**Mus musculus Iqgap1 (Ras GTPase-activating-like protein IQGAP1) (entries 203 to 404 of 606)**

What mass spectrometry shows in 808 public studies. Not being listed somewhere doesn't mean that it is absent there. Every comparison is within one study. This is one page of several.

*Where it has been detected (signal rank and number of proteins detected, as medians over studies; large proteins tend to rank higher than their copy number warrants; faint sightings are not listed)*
- small mesenteric artery — rank 240 of 1100 (1 study)
- spermatocytes — rank 610 of 7000 (1 study)
- activated T cells — rank 350 of 2300 (1 study)
- 3T3-L1 adipocytes — rank 400 of 3000 (1 study)
- colon secretory progenitor cells — rank 250 of 1100 (1 study)
- visceral adipose tissue — rank 600 of 6300 (2 studies, 370 to 830)
- middle cerebral artery — rank 250 of 1100 (1 study)
- anterior presomitic mesoderm — rank 660 of 7500 (1 study)
- intestinal epithelial cells — rank 650 of 7300 (1 study)
- glomerulus — rank 500 of 4200 (5 studies, 80 to 780)
- mammary tumor cells — rank 400 of 2800 (2 studies, 120 to 690)
- somites — rank 670 of 7500 (1 study)
- embryonic stem cells — rank 550 of 4900 (26 studies, middle half 360 to 890)
- kidney — rank 550 of 4800 (28 studies, middle half 350 to 740)
- EpH4 cells — rank 330 of 1800 (1 study)
- muscle — rank 470 of 3500 (2 studies, 310 to 630)
- cancer-associated fibroblasts — rank 590 of 5500 (1 study)
- superior mesenteric artery — rank 400 of 2400 (1 study)
- subcutaneous adipose tissue — rank 640 of 6200 (2 studies, 570 to 720)
- leukemia stem cells — rank 640 of 6100 (2 studies, 610 to 670)
- spleen T cells — rank 480 of 3300 (1 study)
- kidney cortex — rank 350 of 1800 (1 study)
- mammary xenograft tumor (Homo sapiens with Mus musculus) — rank 750 of 8100 (1 study)
- posterior presomitic mesoderm — rank 730 of 7400 (1 study)
- cortical cultures (Mus musculus with Human alphaherpesvirus 1) — rank 550 of 4100 (1 study)
- BMA3.1A7 cells — rank 640 of 5500 (1 study)
- J774A.1 cells (Mus musculus with Mycobacterium smegmatis) — rank 180 of 430 (1 study)
- cortical projection neurons — rank 330 of 1400 (1 study)
- muscle stem cells — rank 670 of 5900 (2 studies, 380 to 960)
- sciatic nerve — rank 600 of 4500 (5 studies, 94 to 1200)
- cortical cultures — rank 590 of 4200 (1 study)
- intestinal dendritic cells — rank 220 of 580 (1 study)
- MEF cells — rank 670 of 5100 (1 study)
- embryo — rank 690 of 5400 (2 studies, 350 to 1000)
- astrocytes — rank 780 of 6800 (2 studies, 330 to 1200)
- saliva — rank 500 of 2700 (1 study)
- aorta — rank 500 of 2800 (6 studies, 200 to 900)
- Neuro-2a cells — rank 700 of 5200 (4 studies, 570 to 1100)
- mini-oocytes — rank 770 of 6000 (1 study)
- pancreas — rank 820 of 7000 (3 studies, 40 to 1100)
- head — rank 750 of 5800 (1 study)
- hematopoietic progenitor cells — rank 820 of 6600 (1 study)
- LSK hematopoietic stem and progenitor cells — rank 400 of 1500 (1 study)
- bone marrow stromal cells — rank 290 of 800 (1 study)
- oocytes — rank 470 of 2000 (7 studies, 140 to 1200)
- small intestine — rank 750 of 5200 (3 studies, 440 to 780)
- subcutaneous white adipose tissue — rank 820 of 6100 (3 studies, 430 to 970)
- Paneth cells — rank 710 of 4600 (1 study)
- hepatocytes — rank 860 of 6600 (3 studies, 350 to 3100)
- spermatogonia — rank 820 of 5900 (2 studies, 380 to 1300)
- PMJ2-R cells — rank 200 of 370 (1 study)
- feces (microbial community with Mus musculus) — rank 300 of 750 (1 study)
- CGR8 cells — rank 840 of 6000 (1 study)
- Paneth cells (Mus musculus with Salmonella enterica) — rank 740 of 4600 (1 study)
- cardiac outflow tract — rank 870 of 6200 (1 study)
- mIMCD-3 cells — rank 820 of 5100 (2 studies, 230 to 1400)
- granulosa cells — rank 660 of 3200 (1 study)
- full-grown oocytes — rank 660 of 3200 (2 studies, 440 to 880)
- ovary — rank 970 of 6900 (2 studies, 220 to 1700)
- hippocampal slice culture — rank 500 of 1800 (1 study)
- heart left ventricle — rank 780 of 4200 (5 studies, 430 to 1500)
- neuroblastoma tumor — rank 1100 of 8200 (2 studies, 730 to 1500)
- Hoxb8-FL cells — rank 620 of 2600 (1 study)
- ileum (Mus musculus with Schistosoma mansoni) — rank 400 of 1100 (1 study)
- MII oocytes — rank 890 of 5200 (3 studies, 530 to 1100)
- gonadal adipose tissue — rank 1000 of 6400 (1 study)
- lens fiber cells — rank 610 of 2300 (1 study)
- pancreatic ductal adenocarcinoma xenograft (Homo sapiens with Mus musculus) — rank 680 of 2800 (1 study)
- right atrium — rank 970 of 5500 (2 studies, 730 to 1200)
- neural stem cells — rank 790 of 3600 (4 studies, 420 to 1600)
- testis — rank 960 of 5200 (9 studies, middle half 740 to 1400)
- neocortex — rank 970 of 5100 (1 study)
- left atrium — rank 990 of 5300 (2 studies, 730 to 1200)
- C2C12 myotubes — rank 840 of 3800 (3 studies, 560 to 1700)
- 1-cell embryo — rank 610 of 2000 (2 studies, 560 to 660)
- Hepa 1-6 cells — rank 1100 of 6100 (2 studies, 400 to 1800)
- 2-cell embryo — rank 600 of 1800 (2 studies, 590 to 600)
- dorsal root ganglion — rank 1200 of 7900 (3 studies, 120 to 1300)
- late 1-cell embryo — rank 1000 of 5200 (2 studies, 960 to 1100)
- brown adipose tissue — rank 930 of 4300 (11 studies, middle half 680 to 1200)
- late 2-cell embryo — rank 1000 of 5200 (2 studies, 990 to 1100)
- lens — rank 800 of 3100 (2 studies, 630 to 960)
- cortico-hippocampal neurons — rank 900 of 3800 (1 study)
- cerebral microvessels — rank 700 of 2300 (1 study)
- metaphase II oocytes — rank 590 of 1600 (1 study)
- adipose tissue — rank 1200 of 6500 (1 study)
- RIL-175 cells — rank 650 of 1900 (1 study)
- 8-cell embryo — rank 660 of 1900 (4 studies, 610 to 980)
- ascites — rank 590 of 1500 (2 studies, 470 to 710)
- neural progenitor cells — rank 1100 of 4600 (2 studies, 800 to 1300)
- 4-cell embryo — rank 640 of 1700 (4 studies, 620 to 1000)
- kidney tubules — rank 1200 of 6100 (2 studies, 1100 to 1400)
- GT1-7 cells — rank 980 of 3700 (1 study)
- round spermatids — rank 1300 of 6100 (2 studies, 800 to 1800)
- circle of Willis — rank 1000 of 4000 (1 study)
- reticulocytes — rank 730 of 2000 (1 study)
- cortical neurons (Mus musculus with West Nile virus) — rank 1200 of 4800 (1 study)
- flexor digitorum brevis muscle — rank 740 of 1700 (1 study)
- thalamus — rank 1700 of 8800 (1 study)
- cortical GFP-negative cells — rank 1200 of 3900 (2 studies, 240 to 2100)
- cerebrospinal fluid — rank 1000 of 2800 (1 study)
- blood plasma — rank 800 of 1700 (2 studies, 630 to 970)
- prostate — rank 1100 of 3100 (2 studies, 1000 to 1100)
- morula — rank 960 of 2400 (4 studies, 630 to 1600)
- skeletal muscle — rank 1200 of 3700 (12 studies, middle half 1100 to 1500)
- cardiomyocytes — rank 850 of 1800 (3 studies, 560 to 1100)
- prefrontal cortex — rank 1600 of 6200 (3 studies, 1300 to 2800)
- heart — rank 1300 of 4000 (30 studies, middle half 590 to 1600)
- peripheral nerve — rank 1100 of 2900 (1 study)
- microglia — rank 1500 of 5500 (8 studies, middle half 290 to 2000)
- small intestine epithelium — rank 1400 of 4200 (2 studies, 940 to 1800)
- C2C12 myoblasts — rank 900 of 1700 (1 study)
- left ventricle — rank 1500 of 4800 (5 studies, 940 to 2200)
- oocytes and preimplantation embryos — rank 1100 of 2600 (1 study)
- right ventricle — rank 1600 of 4900 (3 studies, 970 to 2100)
- liver — rank 1600 of 5200 (75 studies, middle half 850 to 2200)
- soleus muscle — rank 1500 of 4200 (7 studies, 930 to 1900)
- muscle-tendon junction — rank 1400 of 3400 (1 study)
- tibialis anterior muscle — rank 1000 of 2000 (3 studies, 900 to 1200)
- embryonic cerebral cortex — rank 1900 of 6200 (2 studies, 1600 to 2200)
- tail tendon — rank 1200 of 2300 (1 study)
- cecal contents (microbial community with Mus musculus) — rank 1100 of 1800 (1 study)
- heart infarct border zone — rank 1400 of 2900 (1 study)
- extensor digitorum longus muscle — rank 1600 of 3400 (2 studies, 980 to 2100)
- spinal cord stem cell cultures — rank 2000 of 4900 (1 study)
- triceps brachii muscle — rank 1300 of 2000 (1 study)
- renal proximal tubule cells — rank 1300 of 2000 (1 study)
- quadriceps muscle — rank 1900 of 4200 (2 studies, 1800 to 1900)
- striatum — rank 2500 of 7200 (4 studies, 1600 to 4300)
- primary hepatocytes — rank 2100 of 4900 (2 studies, 1200 to 2900)
- neural retina — rank 2400 of 6200 (2 studies, 1600 to 3100)
- brain — rank 2400 of 6000 (29 studies, middle half 1600 to 3300)
- cerebellum — rank 2400 of 5700 (6 studies, 1600 to 4200)
- hippocampus — rank 2600 of 6000 (17 studies, middle half 2200 to 3200)
- gastrocnemius muscle — rank 2200 of 4100 (3 studies, 860 to 2500)
- rectus femoris muscle — rank 1800 of 2700 (1 study)
- retina — rank 2400 of 4800 (5 studies, 1100 to 4800)
- inhibitory forebrain neurons — rank 2200 of 3800 (1 study)
- cerebral cortex — rank 3000 of 6600 (9 studies, middle half 1500 to 3300)
- hippocampal neurons — rank 3200 of 7300 (2 studies, 1900 to 4400)
- cortex — rank 3000 of 6700 (1 study)
- cortical neurons — rank 2800 of 5500 (6 studies, 1100 to 4800)
- midbrain — rank 2700 of 5100 (1 study)
- hypothalamus — rank 3300 of 6300 (5 studies, 1800 to 3800)
- nucleus accumbens — rank 3200 of 5400 (1 study)
- primary neurons — rank 5300 of 9200 (1 study)

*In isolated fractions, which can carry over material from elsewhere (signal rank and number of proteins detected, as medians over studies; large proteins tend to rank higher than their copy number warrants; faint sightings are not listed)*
- MH-S cells, extracellular vesicles — rank 18 of 4300 (1 study)
- spleen, integral membranes — rank 19 of 2200 (1 study)
- macrophages, ribosomes — rank 16 of 1400 (1 study)
- dermal microvascular endothelial cells, extracellular vesicles — rank 26 of 3300 (1 study)
- splenic dendritic cells, plasma membrane — rank 18 of 1400 (1 study)
- embryonic fibroblasts, membranes — rank 30 of 3700 (1 study)
- embryonic fibroblasts, chromatin gradient fraction 4 — rank 22 of 1900 (1 study)
- T-cell blasts, T-cell immunological synaptosomes — rank 33 of 3300 (1 study)
- primary myoblasts, cytoplasm — rank 37 of 3800 (1 study)
- lung, integral membranes — rank 28 of 2200 (1 study)
- 4T1 cells, extracellular vesicles — rank 22 of 1100 (1 study)
- 4T1 cells, big extracellular vesicles — rank 20 of 620 (1 study)
- embryonic fibroblasts, cytoplasm — rank 41 of 2000 (1 study)
- HCA1 hepatocellular carcinoma cells, extracellular vesicles — rank 27 of 560 (1 study)
- 4T1 cells, microvesicles — rank 25 of 460 (1 study)
- embryonic fibroblasts, chromatin gradient fraction 5 — rank 33 of 570 (1 study)
- TKE2 cells, extracellular vesicles — rank 51 of 1200 (1 study)
- lung, insoluble fraction — rank 72 of 2000 (1 study)
- bone marrow-derived dendritic cells, phagosomes — rank 80 of 2300 (1 study)
- gonadal white adipocytes, culture medium — rank 140 of 6900 (1 study)
- cytotoxic T cells, extracellular vesicles — rank 56 of 1100 (2 studies, 13 to 100)
- lung, soluble fraction — rank 84 of 1900 (1 study)
- pancreas, soluble fraction — rank 120 of 4000 (1 study)
- bone marrow neutrophils, neutrophil extracellular traps — rank 140 of 4600 (1 study)
- 9091 pancreatic cancer cells, culture medium — rank 110 of 2700 (1 study)
- pancreatic ductal adenocarcinoma cells, integrin adhesion complexes — rank 43 of 420 (1 study)
- mast cell intracellular traps, secretome — rank 45 of 440 (1 study)
- placenta, extracellular vesicles — rank 77 of 1200 (1 study)
- bone marrow-derived macrophages, extracellular vesicles — rank 67 of 830 (1 study)
- T-cell blasts, exosomes — rank 130 of 3100 (1 study)
- bone marrow-derived macrophages, culture medium — rank 82 of 1200 (1 study)
- J774 macrophages, light membranes — rank 140 of 3100 (1 study)
- pancreatic cancer cells, culture medium — rank 130 of 2800 (1 study)
- bone marrow neutrophils, neutrophil extracellular traps (Mus musculus with SFTS virus) — rank 160 of 4200 (1 study)
- RAW264.7 cells, phagosomes — rank 130 of 2800 (1 study)
- lung, nuclear extract — rank 220 of 7400 (1 study)
- intestinal organoids, mitochondria — rank 140 of 2700 (1 study)
- bone marrow, cytoplasm — rank 230 of 7300 (1 study)
- SCLC cells, extracellular vesicles — rank 130 of 2300 (1 study)
- bone marrow c-Kit+ cells, culture medium — rank 92 of 1000 (1 study)
- E0771 LM2 cells, plasma membrane — rank 170 of 3300 (1 study)
- lung, extracellular vesicles — rank 150 of 2600 (1 study)
- induced regulatory T cells, cell surface — rank 150 of 2400 (1 study)
- 8661 pancreatic cancer cells, culture medium — rank 160 of 2600 (1 study)
- urinary bladder, integral membranes — rank 140 of 1800 (1 study)
- bone marrow-derived macrophages, phagosomes — rank 160 of 2100 (1 study)
- T cells, extracellular vesicles — rank 90 of 620 (1 study)
- mast cells, secretome — rank 67 of 340 (1 study)
- epiblast stem cells, chromatin — rank 230 of 4000 (1 study)
- brown adipose tissue, mitochondria — rank 240 of 4300 (1 study)
- 4T1 cells, small extracellular vesicles — rank 210 of 3300 (2 studies, 69 to 350)
- bone marrow, membranes — rank 350 of 8500 (1 study)
- spleen macrophages, culture medium — rank 64 of 280 (1 study)
- brain endothelial cells, culture medium — rank 170 of 2000 (1 study)
- C2C12 cells, cytoplasm — rank 330 of 6900 (1 study)
- brain microvessels, microvascular fragments — rank 380 of 9100 (1 study)